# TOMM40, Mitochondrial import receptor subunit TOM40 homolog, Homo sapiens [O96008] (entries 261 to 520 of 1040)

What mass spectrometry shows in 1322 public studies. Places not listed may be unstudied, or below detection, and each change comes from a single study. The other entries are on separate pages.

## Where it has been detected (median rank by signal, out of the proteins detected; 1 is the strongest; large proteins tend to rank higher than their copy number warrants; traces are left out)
HUVEC  no. 1100 of 6300 (6 studies, 500 to 1600)
giant cell tumor of bone cells  no. 1200 of 7000 (1 study)
DLD-1 cells  no. 920 of 4200 (8 studies, middle half 660 to 1000)
kidney tubular epithelial cells  no. 1400 of 9200 (1 study)
P12-ICHIKAWA cells  no. 820 of 3300 (1 study)
HCC827 cells  no. 960 of 4500 (2 studies, 470 to 1400)
myocardium  no. 1100 of 6000 (1 study)
THP-1 macrophages  no. 1000 of 4800 (8 studies, middle half 730 to 1200)
Huh7 cells (Homo sapiens with Severe acute respiratory syndrome coronavirus 2)  no. 1100 of 5900 (2 studies, 540 to 1700)
TIG-3 cells  no. 1200 of 6700 (1 study)
Huh7 cells (Homo sapiens with SARS coronavirus)  no. 1200 of 6500 (1 study)
PL-21 cells  no. 1100 of 5700 (1 study)
ES-2 cells  no. 1000 of 4800 (1 study)
3D bone model  no. 840 of 3300 (1 study)
iPSC-derived microglia  no. 1000 of 4800 (4 studies, 510 to 2900)
1321N1 cells  no. 1500 of 11000 (1 study)
mammary xenograft tumor (Homo sapiens with Mus musculus)  no. 1300 of 8100 (1 study)
CaOV3 cells  no. 1000 of 5000 (1 study)
blood outgrowth endothelial cells  no. 1400 of 8300 (1 study)
valve interstitial cells  no. 1300 of 7600 (1 study)
H441 cells  no. 1300 of 7600 (3 studies, 1000 to 1300)
KARPAS-45 cells  no. 860 of 3400 (1 study)
HPNE cells  no. 1000 of 4900 (1 study)
TT cells  no. 1300 of 8100 (1 study)
neurons  no. 1100 of 5800 (1 study)
internal thoracic artery endothelial cells  no. 820 of 3000 (1 study)
RC-K8 cells  no. 1300 of 7800 (1 study)
adrenal medulla  no. 740 of 2400 (1 study)
organotypic epidermis  no. 1200 of 6700 (1 study)
cancer cell lines  no. 1300 of 6900 (2 studies, 260 to 2300)
WM-266-4 cells  no. 750 of 2500 (1 study)
SK-N-SH cells (Homo sapiens with West Nile virus)  no. 860 of 3200 (1 study)
BT-549 cells  no. 1300 of 7000 (3 studies, 1100 to 1700)
double-positive cells  no. 1200 of 5800 (1 study)
MNT-1 cells  no. 1200 of 5800 (2 studies, 930 to 1400)
SKOV3-IP1 cells  no. 1200 of 6300 (1 study)
colorectal tumor  no. 970 of 4000 (5 studies, 870 to 1800)
HFFF-TERT fibroblasts (Homo sapiens with human cytomegalovirus)  no. 1200 of 5800 (1 study)
brain endothelial cells  no. 1400 of 8500 (1 study)
hCMEC/D3 cells  no. 1100 of 5500 (2 studies, 1100 to 1200)
OCI-AML5 cells  no. 1200 of 5900 (1 study)
telencephalic organoids  no. 1200 of 5900 (1 study)
fibroblasts (Homo sapiens with Human betaherpesvirus 5)  no. 1300 of 6900 (1 study)
liver endothelial cells  no. 1400 of 8400 (1 study)
cardiac endothelial cells  no. 1400 of 8400 (1 study)
CD4+ T cells  no. 1300 of 7700 (3 studies, 190 to 1500)
SH-SY5Y cells  no. 1300 of 7300 (14 studies, middle half 930 to 1800)
kidney endothelial cells  no. 1400 of 8500 (1 study)
1BR3-hTERT cells  no. 1300 of 7400 (1 study)
tumor-associated macrophages  no. 1100 of 4700 (2 studies, 920 to 1200)
ALL-SIL cells  no. 880 of 3300 (1 study)
glioblastoma stem cells  no. 840 of 2900 (2 studies, 610 to 1100)
SET-2 cells  no. 1200 of 5900 (1 study)
PC-3 and PC-3M cells  no. 800 of 2600 (1 study)
HCT-15 cells  no. 1200 of 5900 (2 studies, 810 to 1600)
MM.1S cells  no. 1200 of 5600 (6 studies, 700 to 4600)
A549 cells (Homo sapiens with Severe acute respiratory syndrome coronavirus 2)  no. 1000 of 4100 (4 studies, 520 to 2200)
lung endothelial cells  no. 1400 of 8500 (1 study)
MM6 cells  no. 1200 of 5900 (1 study)
HEL92.1.7 cells  no. 1200 of 5800 (1 study)
T-ALL cells  no. 1400 of 7500 (1 study)
MDA-MB-231 cells  no. 1000 of 4200 (35 studies, middle half 800 to 1200)
SIG-M5 cells  no. 1200 of 5800 (1 study)
urothelial tumoroids  no. 970 of 3800 (1 study)
iPSC-derived myoblasts  no. 1200 of 5700 (1 study)
monocytes (Homo sapiens with Zika virus)  no. 840 of 2800 (1 study)
LNCaP-abl cells  no. 690 of 1900 (1 study)
MUTZ-3 cells  no. 1000 of 4200 (1 study)
SUP-T1 cells  no. 820 of 2700 (2 studies, 560 to 1100)
CCRF-CEM cells  no. 960 of 3600 (1 study)
CD8+ T cells  no. 840 of 2800 (2 studies, 410 to 1300)
HFE cells  no. 660 of 1700 (1 study)
RS4;11 cells  no. 1200 of 5800 (1 study)
pancreatic ductal adenocarcinoma cells  no. 610 of 1400 (1 study)
aortic endothelial cells  no. 1500 of 8600 (1 study)
germinal vesicle oocytes  no. 1200 of 6000 (1 study)
Huh7 xenograft tumor (Homo sapiens with Mus musculus)  no. 1100 of 4400 (1 study)
NCI-H838 cells  no. 900 of 3100 (1 study)
intracellular in epithelial cells (Pseudomonas aeruginosa with Homo sapiens)  no. 1100 of 4200 (1 study)
PC-3 cells  no. 1200 of 5800 (10 studies, middle half 990 to 1300)
HFF-1 cells (Homo sapiens with Human betaherpesvirus 5)  no. 1200 of 5100 (1 study)
SK-MEL-239 cells  no. 1100 of 4700 (1 study)
BxPC-3 cells  no. 940 of 3300 (3 studies, 940 to 1200)
RMG-1 cells  no. 820 of 2500 (1 study)
NCI-H1568 cells  no. 1400 of 7200 (1 study)
OV81.2 cells  no. 1400 of 7200 (1 study)
RPMI-8226 cells  no. 1300 of 6200 (2 studies, 340 to 2200)
colorectal cancer organoids  no. 1300 of 6200 (3 studies, 780 to 2000)
iPS cells  no. 940 of 3400 (5 studies, 780 to 1000)
NCM460 cells  no. 600 of 1300 (1 study)
H4 cells  no. 1200 of 5100 (1 study)
Caki-2 cells  no. 940 of 3300 (1 study)
glioma stem cells  no. 1400 of 7000 (3 studies, 1300 to 1500)
RD cells (Homo sapiens with Enterovirus A71)  no. 840 of 2600 (1 study)
ME-1 cells  no. 1200 of 5800 (1 study)
T cells  no. 1000 of 3900 (6 studies, 740 to 1200)
OE19 cells  no. 940 of 3200 (1 study)
U2OS cells  no. 1200 of 5000 (19 studies, middle half 830 to 1300)
iPSC-derived midbrain progenitor cells  no. 1300 of 6700 (1 study)
mobilized peripheral blood CD34+ cells  no. 1500 of 8300 (1 study)
C1R cells  no. 780 of 2200 (1 study)
ovarian tumor  no. 1400 of 7300 (3 studies, 900 to 1800)
granulosa cells  no. 1000 of 4000 (4 studies, 680 to 2200)
Ramos cells  no. 1100 of 4500 (5 studies, 860 to 1700)
SUM159PT cells  no. 1200 of 5600 (6 studies, 620 to 1500)
frontal lobe  no. 900 of 3000 (1 study)
PEER cells  no. 970 of 3400 (1 study)
ECRF24 cells  no. 960 of 3300 (1 study)
tonsil  no. 1200 of 5000 (1 study)
HLE-B3 cells  no. 1100 of 4600 (1 study)
SCC13 cells  no. 1100 of 4400 (1 study)
fibroblasts (Homo sapiens with human cytomegalovirus)  no. 1400 of 6600 (1 study)
EBC-1 cells  no. 1200 of 5000 (2 studies)
A549-hACE2 cells (Homo sapiens with Severe acute respiratory syndrome coronavirus 2)  no. 1400 of 6700 (1 study)
breast cell lines  no. 820 of 2300 (1 study)
MOLT-16 cells  no. 980 of 3400 (1 study)
oocytes  no. 740 of 1900 (1 study)
SK-N-BE(2) cells  no. 1400 of 6600 (2 studies, 990 to 1800)
SK-OV-3 cells  no. 1100 of 4400 (4 studies, 870 to 1300)
trophectoderm stem cells  no. 930 of 3000 (1 study)
BPH1 cells  no. 680 of 1600 (1 study)
MO3.13 cells  no. 700 of 1700 (3 studies, 550 to 930)
KM12 cells  no. 1300 of 5500 (2 studies, 310 to 2200)
peripheral blood leukemia cells  no. 1300 of 5600 (3 studies, 1200 to 1300)
Panc-1 cells  no. 1300 of 5900 (7 studies, 570 to 2300)
iPSC-derived neuronal cells  no. 1500 of 7600 (1 study)
NIH:OVCAR-3 cells  no. 1200 of 4900 (1 study)
adipocytes  no. 1100 of 3700 (2 studies, 470 to 1600)
intestinal organoid monolayers (Homo sapiens with microbial community)  no. 1400 of 6300 (1 study)
A549-hACE2 cells  no. 1400 of 6700 (1 study)
OVCAR-8 cells  no. 1400 of 6000 (3 studies, 810 to 1800)
bronchial epithelial cells (Homo sapiens with Severe acute respiratory syndrome coronavirus 2)  no. 1300 of 5400 (1 study)
ARPE-19 cells  no. 1400 of 6600 (2 studies, 1200 to 1600)
GP2d cells  no. 1400 of 6200 (1 study)
SaOS-2 cells  no. 1300 of 5400 (2 studies, 880 to 1700)
OCI-Ly1 cells  no. 1600 of 7900 (1 study)
MDA-MB-231-LM2 cells  no. 1300 of 5600 (1 study)
cardiac organoids  no. 1300 of 5200 (2 studies, 740 to 1800)
SK-N-SH cells (Homo sapiens with Japanese encephalitis virus)  no. 1000 of 3200 (1 study)
HUVEC-CS cells  no. 1400 of 5900 (1 study)
right atrial appendage  no. 1100 of 3900 (1 study)
sperm  no. 1000 of 3300 (8 studies, middle half 740 to 1700)
AML cells  no. 1400 of 5800 (4 studies, 790 to 2500)
SNU-C5 cells (Homo sapiens with Escherichia coli)  no. 1700 of 9100 (1 study)
bronchial epithelial cells (Homo sapiens with Severe acute respiratory syndrome-related coronavirus)  no. 1300 of 5400 (1 study)
SD-1 cells  no. 1400 of 5700 (1 study)
placenta barrier model  no. 1500 of 7000 (1 study)
medulloblastoma  no. 1600 of 7700 (2 studies, 1200 to 2000)
BT40 cells  no. 1200 of 4600 (1 study)
H1975 cells  no. 1000 of 3000 (1 study)
LP-1 cells  no. 1600 of 8100 (1 study)
NB4 cells  no. 1300 of 4900 (2 studies, 1100 to 1500)
adipose-derived stem cells  no. 1000 of 3100 (1 study)
metastatic pancreatic ductal adenocarcinoma tumor  no. 1500 of 7000 (1 study)
liver sinusoidal endothelial cells  no. 1500 of 6800 (1 study)
lymphoblastoid cells  no. 1100 of 3600 (2 studies)
HSB-2 cells  no. 1100 of 3300 (1 study)
JeKo-1 cells  no. 1400 of 5500 (1 study)
HGEK-16 gingival keratinocytes (Homo sapiens with Aggregatibacter actinomycetemcomitans)  no. 1100 of 3300 (1 study)
SNU-387 cells  no. 1500 of 6300 (2 studies, 1200 to 1800)
HGEK-16 gingival keratinocytes (Homo sapiens with Aggregatibacter aphrophilus)  no. 1100 of 3300 (1 study)
COR-L24 cells  no. 1700 of 8500 (1 study)
2102Ep cells  no. 1000 of 3200 (1 study)
enteroids  no. 1500 of 6300 (1 study)
A1847 cells  no. 1200 of 4400 (1 study)
RPE1 cells  no. 1100 of 3800 (4 studies, 850 to 2200)
MEL202 R625G-DEG cells  no. 1600 of 7900 (1 study)
Expi293F cells  no. 1100 of 3400 (1 study)
SNU-C5 cells  no. 1700 of 8000 (1 study)
leukemic stem/progenitor cells  no. 1600 of 7800 (1 study)
Caki-1 cells  no. 900 of 2300 (2 studies, 780 to 1000)
MRC-5 cells  no. 1300 of 4700 (2 studies, 830 to 1700)
HMC3 cells  no. 1700 of 8100 (2 studies, 480 to 2900)
HCC1937 cells  no. 1200 of 4100 (1 study)
OPM-2 cells  no. 1700 of 8100 (1 study)
HPB-ALL cells  no. 1100 of 3200 (1 study)
liver spheroids  no. 1100 of 3700 (2 studies, 960 to 1300)
gingival fibroblasts (Homo sapiens with Human alphaherpesvirus 1)  no. 1400 of 5200 (1 study)
ACHN cells  no. 1100 of 3400 (1 study)
HPAF-II cells  no. 1200 of 3800 (2 studies, 910 to 1400)
cervical squamous cell carcinoma cells  no. 1500 of 6300 (1 study)
UPMM3 cells  no. 1100 of 3200 (1 study)
rectal cancer  no. 1200 of 4000 (1 study)
meibomian gland carcinoma cells  no. 1200 of 3800 (1 study)
peripheral blood AML blasts  no. 1400 of 5500 (1 study)
bronchoalveolar lavage fluid  no. 1300 of 4600 (1 study)
T2 cells  no. 1300 of 4700 (1 study)
HCCLM3 cells  no. 1500 of 5800 (1 study)
cardiac microtissue  no. 1100 of 3300 (1 study)
HepaRG cells  no. 910 of 2200 (3 studies, 850 to 1100)
OCI-AML3 cells  no. 1300 of 4300 (3 studies, 720 to 1800)
HPAC cells  no. 950 of 2400 (3 studies, 800 to 1200)
skeletal muscle myotubes  no. 1100 of 3400 (2 studies, 620 to 1600)
MEG-01 cells  no. 1700 of 7300 (2 studies, 270 to 3000)
bone marrow mesenchymal stem cells  no. 1400 of 5500 (2 studies, 1200 to 1700)
IMR-32 cells  no. 1100 of 3200 (1 study)
pericytes  no. 1600 of 6500 (1 study)
retinal pigment epithelium  no. 1600 of 7100 (1 study)
nasal epithelium ALI culture (Homo sapiens with Severe acute respiratory syndrome coronavirus 2)  no. 1300 of 4300 (1 study)
N/TERT keratinocytes  no. 1300 of 4700 (1 study)
thoracic aorta  no. 1600 of 6800 (1 study)
SNU-423 cells  no. 1600 of 6600 (1 study)
HBLAK cells  no. 960 of 2400 (1 study)
iPSC-derived macrophages  no. 1300 of 4500 (4 studies, 470 to 2000)
HEK293A cells  no. 1300 of 4400 (1 study)
OKF6/TERT1 cells  no. 1300 of 4100 (1 study)
nasal epithelium ALI culture  no. 1300 of 4300 (1 study)
H226 cells  no. 1100 of 3100 (1 study)
left ventricle  no. 1400 of 5000 (5 studies, 1100 to 1900)
ABC-1 cells  no. 1200 of 3300 (1 study)
hepatic stellate cells  no. 1600 of 6400 (1 study)
Patu-T cells  no. 1100 of 2800 (1 study)
SEM cells  no. 1800 of 8100 (1 study)
MD55A3 cells  no. 1800 of 7700 (1 study)
H1944 cells  no. 1000 of 2700 (1 study)
92-1 cells  no. 1100 of 2900 (1 study)
HEK293T cells (Homo sapiens with Severe acute respiratory syndrome coronavirus 2)  no. 1500 of 5200 (1 study)
iPSC-derived neural cells  no. 1800 of 8300 (1 study)
UPMM2 cells  no. 1100 of 3000 (1 study)
SW48 cells  no. 1200 of 3400 (1 study)
heart left ventricle  no. 1700 of 6800 (2 studies, 1400 to 1900)
HGEK-16 gingival keratinocytes  no. 1100 of 3100 (1 study)
HGEK-16 gingival keratinocytes (Homo sapiens with Aggregatibacter aphrophilus with Aggregatibacter actinomycetemcomitans)  no. 1200 of 3300 (1 study)
LOUCY cells  no. 1200 of 3600 (1 study)
RERF-LC-KJ cells  no. 1200 of 3300 (1 study)
coronary artery endothelial cells  no. 1400 of 4700 (3 studies, 980 to 1400)
hippocampal graft (Homo sapiens with Mus musculus)  no. 1800 of 7600 (1 study)
cerebellum  no. 1200 of 3500 (4 studies, 1100 to 1600)
B-ALL cells  no. 880 of 1800 (1 study)
glioblastoma cells  no. 1700 of 6400 (5 studies, 480 to 3000)
MRC-5 cells (Homo sapiens with Simian adenovirus Y25 with Severe acute respiratory syndrome coronavirus 2)  no. 1600 of 5900 (1 study)
primary hepatocytes  no. 1500 of 5400 (2 studies, 1400 to 1700)
retina  no. 1300 of 4100 (2 studies, 1300 to 1400)
interventricular septum  no. 1500 of 5400 (1 study)
iPSC-derived cardioids  no. 1400 of 4600 (1 study)
gingival epithelial cells  no. 710 of 1100 (1 study)
hepatic progenitor cells  no. 1200 of 3400 (1 study)
HaCaT cells  no. 1100 of 2500 (9 studies, middle half 790 to 1300)
lentoid bodies  no. 2000 of 8700 (1 study)
patient-derived glioblastoma cells  no. 1400 of 4100 (1 study)
hematopoietic stem cells  no. 1300 of 3500 (1 study)
endothelial cells  no. 1400 of 4300 (1 study)
mesenchymal stem cells  no. 1500 of 5100 (4 studies, 720 to 3800)
HFFF-TERT fibroblasts (Homo sapiens with Human betaherpesvirus 5)  no. 1800 of 7000 (2 studies, 740 to 2900)
A431/CCKBR cells  no. 1300 of 3500 (1 study)
head and neck squamous cell carcinoma tumor  no. 2100 of 9200 (1 study)
intrahepatic cholangiocarcinoma cell lines  no. 1100 of 2700 (1 study)
Ishikawa cells  no. 1600 of 5400 (2 studies, 790 to 2400)
hESC-derived organoids  no. 1800 of 7200 (1 study)
KM12L4a cells  no. 1600 of 5600 (1 study)
paraganglioma  no. 1300 of 3500 (1 study)
HFF-1 cells  no. 1500 of 4700 (4 studies, 480 to 2000)
brainstem organoids  no. 1200 of 3000 (1 study)
cerebral cortex  no. 1600 of 5500 (4 studies, 1400 to 2200)
pancreatic stellate cells  no. 1400 of 4200 (1 study)
SUIT-2 cells  no. 1000 of 2300 (2 studies, 980 to 1100)
PL45 cells  no. 1100 of 2500 (1 study)
fibroblasts (Homo sapiens with Murine respirovirus)  no. 1900 of 7300 (1 study)
adrenal gland  no. 1800 of 6900 (2 studies, 1400 to 2200)
mesangial cells  no. 1800 of 6800 (1 study)